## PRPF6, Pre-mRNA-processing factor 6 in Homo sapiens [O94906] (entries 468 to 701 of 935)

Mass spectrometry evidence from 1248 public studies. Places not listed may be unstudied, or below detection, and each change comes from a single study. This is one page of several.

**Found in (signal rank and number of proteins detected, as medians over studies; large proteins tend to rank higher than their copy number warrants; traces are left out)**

- cardiac endothelial cells; #1700 of 8400 (1 study)
- iPSC-derived endothelial cells; #1600 of 6700 (1 study)
- CD8+ T cells; #980 of 2600 (3 studies, 110 to 1100)
- MEG-01 cells; #1600 of 7300 (2 studies, 1300 to 1900)
- Panc-1 cells; #1400 of 5600 (8 studies, middle half 1200 to 1500)
- AGS cells; #1400 of 5300 (3 studies, 1300 to 1700)
- prefrontal cortex; #1800 of 8500 (1 study)
- CuFi-5 cells; #1200 of 3700 (1 study)
- BE(2)-C cells; #1400 of 5400 (2 studies, 1200 to 1600)
- NCI-H1650 cells; #1100 of 3300 (1 study)
- Purkinje cells; #1100 of 3400 (1 study)
- liver endothelial cells; #1800 of 8400 (1 study)
- mesenchymal stem cells; #1400 of 4800 (4 studies, 960 to 2100)
- A549 cells (Homo sapiens with Severe acute respiratory syndrome coronavirus 2); #1300 of 4100 (4 studies, 640 to 1600)
- SNU-387 cells; #1600 of 6300 (2 studies, 1300 to 1900)
- kidney tubules; #1400 of 5000 (1 study)
- T cells; #1200 of 3700 (7 studies, 760 to 1900)
- prostate tumor xenograft; #780 of 1500 (1 study)
- A375R cells; #1500 of 5600 (1 study)
- blood outgrowth endothelial cells; #1800 of 8300 (1 study)
- LX-2 cells; #1700 of 7300 (2 studies, 1500 to 2000)
- C-33 A cells; #750 of 1400 (1 study)
- metastatic pancreatic ductal adenocarcinoma tumor; #1700 of 7000 (1 study)
- brainstem organoids; #1100 of 3000 (1 study)
- AMO-1 cells; #1300 of 3900 (2 studies, 350 to 2200)
- ECRF24 cells; #1200 of 3300 (1 study)
- THP-1 macrophages; #1400 of 4900 (7 studies, 480 to 2500)
- dentate gyrus; #1400 of 4900 (1 study)
- SK-OV-3 cells; #1400 of 4400 (4 studies, 1100 to 1500)
- Huh7 xenograft tumor (Homo sapiens with Mus musculus); #1400 of 4400 (1 study)
- BxPC-3 cells; #1200 of 3300 (3 studies, 1100 to 1200)
- OE33 cells; #1400 of 4600 (2 studies, 830 to 2000)
- Caki-1 cells; #1200 of 3400 (1 study)
- thyroid; #910 of 1900 (1 study)
- N/TERT keratinocytes; #1400 of 4700 (1 study)
- metastatic tumor; #950 of 2100 (1 study)
- umbilical cord blood; #970 of 2200 (1 study)
- pancreas; #1500 of 5400 (4 studies, 830 to 2800)
- pancreatic stroma; #1500 of 5300 (1 study)
- dermal lymphatic endothelial cells; #1400 of 4600 (1 study)
- dermal fibroblasts; #1600 of 5700 (9 studies, middle half 1500 to 1700)
- skin fibroblasts; #1400 of 4300 (6 studies, 650 to 2400)
- A431 cells; #1700 of 6200 (4 studies, 790 to 2300)
- vertebra bone marrow; #1600 of 5400 (1 study)
- T47D cells; #1400 of 4300 (8 studies, middle half 1000 to 1700)
- glioblastoma cells; #1500 of 5000 (6 studies, 530 to 2400)
- exocrine pancreas; #1600 of 5800 (2 studies, 1400 to 1800)
- bone marrow leukemic blasts; #990 of 2200 (1 study)
- H1792 cells; #1100 of 2900 (1 study)
- limbal epithelial stem cells; #1400 of 4100 (1 study)
- differentiated neurons; #1200 of 3200 (1 study)
- RPE1 cells; #1500 of 4600 (3 studies, 1200 to 1500)
- LUHMES cells; #1500 of 4700 (2 studies, 1200 to 1800)
- cartilage chondrocytes; #1200 of 3100 (1 study)
- SiHa cells; #830 of 1400 (1 study)
- Caki-2 cells; #1200 of 3300 (1 study)
- peripheral blood leukocytes; #1400 of 4100 (1 study)
- RPTEC/TERT1 cells; #1300 of 3300 (2 studies, 940 to 1600)
- 2102Ep cells; #1200 of 3200 (1 study)
- adrenal gland; #1800 of 6900 (2 studies, 1500 to 2200)
- lung; #1500 of 4700 (7 studies, 600 to 2100)
- brain; #1700 of 5700 (2 studies, 1600 to 1700)
- UPMM2 cells; #1200 of 3000 (1 study)
- H1688 cells; #1000 of 2200 (1 study)
- kidney tubulointerstitium; #1800 of 6800 (1 study)
- prostate cancer organoids; #1900 of 7100 (1 study)
- SK-N-BE(2)-C cells; #1500 of 4700 (1 study)
- pancreatic stellate cells; #1500 of 4200 (1 study)
- granulosa cells; #1500 of 4600 (3 studies, 1200 to 1800)
- IMR-32 cells; #1300 of 3200 (1 study)
- Ramos cells; #1500 of 4500 (5 studies, 1100 to 1900)
- iPSC-derived dopaminergic neurons; #2100 of 8800 (1 study)
- pelvis; #1700 of 5400 (1 study)
- PL45 cells; #1100 of 2500 (1 study)
- pancreatic islets; #1600 of 4700 (3 studies, 730 to 1900)
- iPSC-derived midbrain progenitor cells; #1900 of 6700 (1 study)
- coronary artery endothelial cells; #1600 of 4700 (3 studies, 1300 to 2800)
- coronary artery smooth muscle cells; #1500 of 4000 (1 study)
- SK-N-SH cells; #1300 of 3300 (1 study)
- umbilical vein endothelial cells; #1800 of 5900 (3 studies, 880 to 2700)
- cardiac organoids; #1700 of 5200 (2 studies, 1500 to 1900)
- HEK293A cells; #1500 of 4400 (1 study)
- A1847 cells; #1500 of 4400 (1 study)
- HFF-1 cells (Homo sapiens with Monkeypox virus); #1300 of 3000 (1 study)
- SK-N-SH cells (Homo sapiens with Japanese encephalitis virus); #1300 of 3200 (1 study)
- C3A cells; #1400 of 3400 (1 study)
- small airway; #1200 of 2600 (1 study)
- monocytes (Homo sapiens with Zika virus); #1300 of 2800 (1 study)
- HPDE cells; #1200 of 2500 (1 study)
- synovial fibroblasts; #1800 of 6000 (1 study)
- intrahepatic cholangiocarcinoma cell lines; #1200 of 2700 (1 study)
- tonsil; #1700 of 5000 (1 study)
- cholangiocytes; #2100 of 7500 (1 study)
- breast; #1800 of 5900 (3 studies, 560 to 3800)
- H4 neuroglioma cells; #1400 of 3500 (1 study)
- MCF10A cells; #1600 of 4500 (10 studies, middle half 1400 to 1800)
- WPMY-1 cells; #1300 of 3100 (1 study)
- lung tumor; #1700 of 4700 (5 studies, 960 to 4300)
- pelvis bone marrow; #1800 of 5500 (1 study)
- hepatic stellate cells; #1900 of 6400 (1 study)
- Hs 766T cells; #1300 of 2700 (1 study)
- vertebra; #1800 of 5700 (1 study)
- heart; #1300 of 2800 (1 study)
- SK-N-SH cells (Homo sapiens with West Nile virus); #1400 of 3200 (1 study)
- ACHN cells; #1400 of 3400 (1 study)
- SUIT-2 cells; #1200 of 2300 (2 studies, 940 to 1400)
- trophectoderm stem cells; #1400 of 3000 (1 study)
- EGI-1 cells; #1900 of 5800 (1 study)
- epithelium overlying fibroblastic foci; #1200 of 2500 (1 study)
- liver metastasis; #2100 of 7000 (1 study)
- colon goblet cells; #2100 of 6800 (1 study)
- BT40 cells; #1700 of 4600 (1 study)
- colorectal tumor; #1600 of 4000 (5 studies, 1300 to 2400)
- skeletal muscle fibers; #1200 of 2400 (3 studies, 620 to 1700)
- articular chondrocytes; #2100 of 7200 (1 study)
- thyroid gland; #1600 of 4100 (2 studies, 1600 to 1700)
- monocytes; #1400 of 2900 (4 studies, 1100 to 1900)
- LNCaP-abl cells; #1100 of 1900 (1 study)
- A549-ACE2 cells (Homo sapiens with Severe acute respiratory syndrome-related coronavirus); #1900 of 5700 (1 study)
- RD cells (Homo sapiens with Enterovirus A71); #1300 of 2600 (1 study)
- internal thoracic artery endothelial cells; #1400 of 3000 (1 study)
- LGG275 astrocytoma cells; #1900 of 5300 (1 study)
- placental villi (Homo sapiens with Zika virus); #1400 of 3200 (1 study)
- NCM460 cells; #940 of 1300 (1 study)
- placental villi; #1400 of 3200 (1 study)
- epidermis; #1300 of 2400 (2 studies, 1100 to 1400)
- BeWo b30 cells; #1600 of 4000 (1 study)
- A431/CCKBR cells; #1500 of 3500 (1 study)
- macrophages; #1600 of 3600 (2 studies, 1400 to 1700)
- BPH1 cells; #1000 of 1600 (1 study)
- colorectal adenoma; #1900 of 5200 (2 studies, 1700 to 2000)
- colon; #1700 of 4400 (4 studies, 1200 to 2300)
- kidney organoids; #1600 of 3800 (2 studies, 1100 to 2100)
- hepatocytes; #1900 of 5100 (3 studies, 1700 to 2800)
- OMM2.5 cells; #1500 of 3400 (1 study)
- SK-HEP-1 cells; #1600 of 3600 (1 study)
- bone marrow mesenchymal stromal cells; #1800 of 4800 (2 studies, 1700 to 2000)
- imBMEP-A cells; #1600 of 3500 (1 study)
- keratinocytes; #1700 of 4100 (6 studies, 730 to 2300)
- induced hepatocytes; #2000 of 5900 (1 study)
- HK-2 cells; #1800 of 4600 (2 studies, 1400 to 2200)
- aortic smooth muscle cells; #1900 of 5300 (1 study)
- SK-MEL-239 cells; #1800 of 4700 (1 study)
- colon mucosa; #1800 of 4600 (2 studies, 1600 to 2100)
- monocyte-derived mature dendritic cells; #1700 of 3900 (1 study)
- CHP-212 cells; #1200 of 1900 (1 study)
- adipose tissue mast cells; #1500 of 3000 (1 study)
- H1944 cells; #1400 of 2700 (1 study)
- H1975 cells; #1500 of 3000 (1 study)
- ACH-3P cells; #1400 of 2600 (1 study)
- oral squamous cell carcinoma; #1800 of 4600 (1 study)
- SCC-25 cells; #1600 of 3300 (1 study)
- 786-O cells; #1300 of 2200 (1 study)
- head and neck squamous cell carcinoma tumor; #2600 of 9200 (1 study)
- skull bone marrow; #1800 of 4300 (1 study)
- decidua; #1200 of 1900 (1 study)
- podocytes; #1400 of 2700 (2 studies, 1200 to 1700)
- ileum; #1600 of 3500 (1 study)
- meibomian gland carcinoma cells; #1700 of 3800 (1 study)
- white matter; #2300 of 6900 (1 study)
- bone marrow stromal stem cells; #1700 of 3700 (1 study)
- Huh-7 Lunet cells; #1400 of 2700 (1 study)
- bronchial epithelial cells (Homo sapiens with Severe acute respiratory syndrome-related coronavirus); #2100 of 5400 (1 study)
- soleus muscle; #1900 of 4700 (2 studies, 1800 to 2000)
- MKN cells; #1300 of 2200 (1 study)
- IMR-90 cells; #2400 of 7500 (1 study)
- iris; #1500 of 2800 (1 study)
- cultured adipocytes; #2200 of 6000 (1 study)
- myospheres; #1400 of 2500 (1 study)
- CFPAC-1 cells; #1400 of 2300 (1 study)
- hematopoietic stem cells; #1700 of 3500 (1 study)
- NUGC cells; #1400 of 2200 (1 study)
- bronchial epithelial cells (Homo sapiens with Severe acute respiratory syndrome coronavirus 2); #2100 of 5400 (1 study)
- organotypic epidermis; #2400 of 6700 (1 study)
- stem cell-derived cardiomyocyte aggregates; #1800 of 4000 (1 study)
- iPSC-derived midbrain dopaminergic neurons; #2400 of 6800 (2 studies, 2100 to 2700)
- SU-DIPGXIII cells; #1500 of 2600 (1 study)
- dental pulp stem cells; #1900 of 4400 (1 study)
- epidermis of skin equivalent; #1800 of 3700 (1 study)
- H226 cells; #1700 of 3100 (1 study)
- endometrium; #1900 of 4000 (1 study)
- myotubes; #1800 of 3700 (2 studies, 1700 to 1900)
- cardiac microtissue; #1700 of 3300 (1 study)
- OE19 cells; #1700 of 3200 (1 study)
- gingival fibroblasts (Homo sapiens with Human alphaherpesvirus 1); #2200 of 5200 (1 study)
- bronchial epithelial cells; #1800 of 3700 (3 studies, 1000 to 2300)
- skull; #2000 of 4200 (2 studies, 1700 to 2300)
- microglia; #2600 of 7200 (1 study)
- UMRC-2 cells; #1500 of 2400 (1 study)
- SGBS preadipocytes; #1600 of 2600 (1 study)
- neutrophils; #1700 of 3100 (4 studies, 560 to 2800)
- amniotic fluid cells; #1600 of 2700 (1 study)
- skin mast cells; #1700 of 2900 (1 study)
- blood neutrophils; #2000 of 3900 (8 studies, middle half 1800 to 2100)
- iPSC-derived macrophages; #2100 of 4500 (4 studies, 1700 to 3700)
- cortical neurons; #1500 of 2200 (1 study)
- hTERT-BJ-5ta fibroblasts; #1500 of 2300 (1 study)
- liver; #2200 of 4900 (14 studies, middle half 2000 to 2900)
- kidney; #2100 of 4200 (4 studies, 1200 to 2100)
- HGEK-16 gingival keratinocytes (Homo sapiens with Aggregatibacter actinomycetemcomitans); #1800 of 3300 (1 study)
- monocyte-derived macrophages; #2400 of 5700 (6 studies, 980 to 2900)
- HCC1937 cells; #2000 of 4100 (1 study)
- HGEK-16 gingival keratinocytes; #1800 of 3100 (1 study)
- nasal mucosa; #2000 of 4000 (1 study)
- skin; #1900 of 3600 (8 studies, middle half 1800 to 2100)
- Tig120 fibroblasts; #1900 of 3500 (1 study)
- dermis; #1600 of 2500 (2 studies, 1400 to 1800)
- MDA-MB-415 cells; #2100 of 4000 (1 study)
- intracellular in epithelial cells (Pseudomonas aeruginosa with Homo sapiens); #2100 of 4200 (1 study)
- HGEK-16 gingival keratinocytes (Homo sapiens with Aggregatibacter aphrophilus); #1900 of 3300 (1 study)
- CD8+ T cell clones; #1800 of 2800 (1 study)
- exocrine pancreas parenchyma; #1700 of 2500 (1 study)
- high-grade glioma; #2000 of 3500 (2 studies, 1400 to 2500)
- mature monocyte-derived dendritic cells; #2100 of 3800 (1 study)
- HMEC-1 cells; #2000 of 3300 (1 study)
- choroid plexus organoids; #2700 of 6300 (1 study)
- brown adipocytes; #1900 of 3100 (1 study)
- intestinal organoid monolayers (Homo sapiens with microbial community); #2700 of 6300 (1 study)
- intestinal epithelial cell monolayers; #2500 of 5500 (1 study)
- QH cells; #2000 of 3500 (1 study)
- perirhinal cortex; #2400 of 4900 (1 study)
- entorhinal cortex; #2400 of 4800 (1 study)
- pheochromocytoma cells; #2100 of 3600 (1 study)
- olfactory mucosa; #2000 of 3300 (1 study)
- olfactory neuroepithelial cells; #1900 of 2900 (1 study)
- stem cell-derived islets; #2400 of 4700 (1 study)
- temporal cortex; #2600 of 5300 (1 study)
- hippocampal graft (Homo sapiens with Mus musculus); #3100 of 7600 (1 study)
- THP-1 cells (Homo sapiens with Mycobacterium marinum); #2000 of 3100 (1 study)
- jejunal enteroids; #2900 of 6700 (1 study)
- bile duct; #2400 of 4600 (1 study)
- KGN cells; #2300 of 4100 (3 studies, 1200 to 2400)
- CA1 region of hippocampus; #2600 of 5300 (1 study)
- myoblasts; #2100 of 3400 (1 study)